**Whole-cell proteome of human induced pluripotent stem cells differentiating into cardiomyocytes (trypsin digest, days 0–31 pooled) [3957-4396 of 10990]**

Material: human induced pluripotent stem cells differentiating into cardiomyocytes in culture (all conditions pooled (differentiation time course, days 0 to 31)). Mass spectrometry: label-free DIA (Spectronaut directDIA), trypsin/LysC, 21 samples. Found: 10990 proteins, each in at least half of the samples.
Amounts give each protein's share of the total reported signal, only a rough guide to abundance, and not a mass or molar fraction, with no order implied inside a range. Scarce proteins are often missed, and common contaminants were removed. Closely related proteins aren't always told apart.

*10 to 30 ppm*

AAMDC
AARSD1
ABHD14A-ACY1
ABRAXAS2
ACSF3
ACSL1
ADAM9
AFG2B
ANKRD17
ANKRD50
ANTXR2
APPL1
ARHGEF16
ARHGEF25
ARL6IP6
ARMC8
ARPIN
ARSL
AS3MT
ASF1A
ASPM
ATAD2
ATAD3B
ATF2
ATP11A
B2M
BAIAP2
BCL2L1
BCL9
BCR
BCS1L
BIRC5
BNIP3L
BOD1L1
BORCS5
BPNT1
C12orf57
CAMK2G
CBFB
CBL
CC2D1B
CCDC137
CCDC59
CCDC90B
CCDC97
CCN1
CDC42BPA
CDCA5
CER1
CETN3
CHD8
CHMP2B
CHRAC1
CIP2A
CKM
CLCC1
CLCN7
CLGN
CNN1
CNPY4
COG1
COG4
COL22A1
COL4A3
COMMD3-BMI1
COMTD1
CORO2A
CREG1
CROCC
CRYM
CUSTOS
CXXC5
CYB5R2
CYFIP2
DAAM1
DCBLD2
DCK
DCP1A
DCTN3
DCTN6
DGKA
DGLUCY
DHX33
DHX57
DICER1
DMAC2
DNAJC1
DNAJC16
DNAJC5
DNTTIP1
DOLPP1
DPYSL4
DPYSL5
DRAP1
DTD1
DTNA
DUSP12
DUSP23
DYRK1A
ECSIT
EIF2B5
EIF4ENIF1
ELOVL5
ENPP4
ENST00000400519_22
ENST00000529629_11
ENST00000628904_2
ENST00000637508_1
EPHB3
EPHX2
ERAP1
ERC1
ERG28
EYA3
EZH2
FAAH
FAM118B
FANCD2
FANCI
FARS2
FBN1
FBN3
FGFR1
FIBP
FILIP1
FLVCR1
FOXK1
FREM2
FRMD8
FUT8
GALM
GCAT
GCC2
GCLC
GEMIN6
GFPT2
GHDC
GLUL
GMDS
GMEB1
GNG2
GNG4
GOPC
GPATCH4
GPATCH8
GREB1L
GRK2
GSK3B
GSTM1
GTF2H2
HAUS4
HDAC3
HEATR3
HIF1AN
HIP1R
HIRA
HMBS
HSD17B7
HYCC1
IKBIP
IKBKB
IMPA2
INF2
INTS14
INTS6
INTS9
IPO8
ISG20L2
ITPK1
JMJD1C
KAT7
KAT8
KCT2
KDM3A
KDM4B
KIF1B
KIF21A
LACTB2
LAMC3
LENG8
LHFPL2
LIPA
LONP2
LRCH3
LRRC1
LRRFIP1
LSM5
MAP3K4
MBD1
MED1
MED20
MED24
MED4
MEIS1
MEN1
METTL26
MFN1
MGAT2
MICU2
MLF2
MLLT11
MMTAG2
MORF4L2
MPC2
MRPL20
MSTRG.14204.7_17
MSTRG.15340.3_17
MSTRG.26433.5_5
MSTRG.28811.12_6
MSTRG.2961.1_1
MSTRG.5936.6_11
MT-ND2
MT1E
MTHFS
MYL6B
NAA20
NAV1
NECTIN1
NEDD1
NFRKB
NGLY1
NHERF2
NHSL2
NHSL3
NKTR
NOP53
NOTCH3
NR2F6
NRBP2
NRP2
NSMCE2
NTHL1
NUBPL
NUDT4
NUDT4B/NUDT4
NUF2
ORMDL1
OSBPL10
OSGEPL1
OSTM1
PACS1
PBX2
PDSS2
PDZD11
PECR
PEX11B
PIGK
PIK3R4
PINX1
PIP4K2B
PIR
PLAT
PLEKHA7
PLPP3
PLPP6
PLXNA1
POC1B-GALNT4
POLA2
POLE3
POLG2
POLR1F
POLR3A
POM121
POMGNT1
POP7
POU5F1
PPFIA1
PPP1R13B
PPP1R2
PPP6R1
PRKCG
PRPF39
PRPF40B
PRR12
PSEN1
PSME3IP1
PSMG1
PTGIS
PTP4A2
PTPN12
PTPN6
PTPRG
PURA
QTRT2
RAB25
RAB2B
RAB3B
RAB4A
RAB5IF
RABGGTA
RAF1
RALBP1
RANBP9
RAP1GDS1
RASA1
RBM19
RBM45
RBMS1
RBMX2
RCN3
RCOR3
RFTN1
RNASEH2A
RNF170
RNF213
RPAP1
RPP38
RPTOR
RPUSD3
RRAGC
RSBN1
RSRC1
RTF2
RTN2
RYBP
SBF1
SCFD2
SDHAF2
SDHC
SDK2
SELENOS
SEMA6A
SERPINB8
SETD2
SETDB1
SFRP2
SGF29
SHOC2
SHPRH
SIRT3
SLC12A2
SLC12A4
SLC18B1
SLC20A2
SLC25A20
SLC25A23
SLC2A10
SLC35E1
SLC38A7
SLC39A11
SLC7A1
SLIT2
SMAD2
SMARCD3
SMC5
SNF8
SNIP1
SNTA1
SNX8
SORBS1
SORBS3
SPAG5
SPAG9
SPATA20
SPATS2
SPG21
SPINDOC
SPOUT1
SRFBP1
SRSF12
STARD3NL
STAT3
STXBP1
SUZ12
SYAP1
TAB1
TAF5
TAGLN3
TEAD3
TELO2
TERF2IP
TGIF1
THAP11
THEM6
TIMM10B
TIMM21
TJAP1
TLK1
TM7SF2
TMED3
TMEM201
TMEM223
TMLHE
TOE1
TOR1A
TOR3A
TP53BP2
TP53I3
TP53RK
TRABD
TRAPPC11
TRAPPC4
TRIP11
TRMT1
TSNAX
TSSC4
TTC7B
TTI1
TTI2
TTN
TUBB4A
TXNL4A
UBA5
UBASH3B
UBE2G2
UBFD1
UBL5
UBN2
UBR7
UBTD2
UGGT2
USF2
USP15
VAV2
VCPIP1
VEZF1
VPS36
VPS39
VPS53
VPS72
VRK3
WASH3P/WASH2P
WBP2
WDR70
WIPF2
WRNIP1
XPC
XPNPEP3
ZC2HC1A
ZC3H7B
ZCCHC9
ZCRB1
ZIC3
ZMIZ1
ZNF219
ZNF384
ZNF608
ZNF622
ZNF729
ZPR1